Title: At5g20950, Beta-D-glucan exohydrolase-like protein in Arabidopsis thaliana [AT5G20950]

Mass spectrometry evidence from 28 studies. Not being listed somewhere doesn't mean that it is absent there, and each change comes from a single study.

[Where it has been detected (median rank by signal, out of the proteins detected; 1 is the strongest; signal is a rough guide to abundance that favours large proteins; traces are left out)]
embryo: no. 170 of 1900 (1 study)
root: no. 520 of 6600 (3 studies, 450 to 530)
shoot: no. 750 of 5000 (2 studies, 620 to 880)
leaf: no. 740 of 3000 (7 studies, 34 to 1700)
seedling: no. 970 of 4100 (6 studies, 580 to 2200)
leaf epidermis: no. 930 of 3700 (1 study)
dry seed: no. 830 of 2800 (1 study)
leaf epidermis (Arabidopsis thaliana with Fusarium graminearum): no. 970 of 3600 (1 study)
whole plant: no. 1100 of 4500 (4 studies, 370 to 2100)
seedling (Arabidopsis thaliana with Actinacidiphila bryophytorum): no. 940 of 2400 (1 study)
seedling (Arabidopsis thaliana with Actinacidiphila cocklensis): no. 940 of 2400 (1 study)

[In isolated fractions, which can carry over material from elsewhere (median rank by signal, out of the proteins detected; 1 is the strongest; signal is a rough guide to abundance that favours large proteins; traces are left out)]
rosette, apoplast: no. 85 of 820 (1 study)
leaf apoplast, apoplastic fluid: no. 120 of 1400 (2 studies, 44 to 200)
leaf nuclei, nuclear extract: no. 150 of 1600 (1 study)
leaf apoplast, apoplastic fluid (Arabidopsis thaliana with Albugo candida): no. 170 of 2000 (1 study)
leaf apoplast, apoplastic fluid (Arabidopsis thaliana with Albugo laibachii): no. 210 of 2000 (1 study)

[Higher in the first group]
pNHP1 line vs wild type [leaves of 28-day-old Arabidopsis thaliana plants]: 1.9-fold (n=3)
pNHP2 line vs wild type [leaves of 28-day-old Arabidopsis thaliana plants]: 1.9-fold (n=3)
G. diazotrophicus PAL5 volatiles (21 days) vs no volatiles [roots of Arabidopsis thaliana seedlings]: 5.9-fold (n=3)
bpg2 mutant with heterozygous uS10c deletion vs wild type [3-day-old Arabidopsis thaliana seedlings]: 1.7-fold (n=3)

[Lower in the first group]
nitrogen starvation vs control with nitrogen [Arabidopsis thaliana Col-0 plants]: 2-fold (n=4)
nitrogen starvation vs control with nitrogen, in atg5 knockout [Arabidopsis thaliana plants]: 2.2-fold (n=4)
nitrogen starvation vs control with nitrogen, in atg7 knockout [Arabidopsis thaliana plants]: 3.1-fold (n=4)
nitrogen starvation vs control with nitrogen, in atg8 nine-gene mutant [Arabidopsis thaliana plants]: 2.9-fold (n=4)